Sus scrofa KATNAL1 – Multifunctional fusion protein

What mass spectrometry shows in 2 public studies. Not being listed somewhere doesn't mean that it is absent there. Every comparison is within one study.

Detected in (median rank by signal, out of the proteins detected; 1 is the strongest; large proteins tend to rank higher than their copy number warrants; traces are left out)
- caudate nucleus: rank 1900 of 5100 (1 study)
- cerebral cortex: rank 2300 of 4600 (1 study)

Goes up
- 360 days vs 60 days of age — backfat of Ningxiang barrow pigs — 2.6-fold (n=3)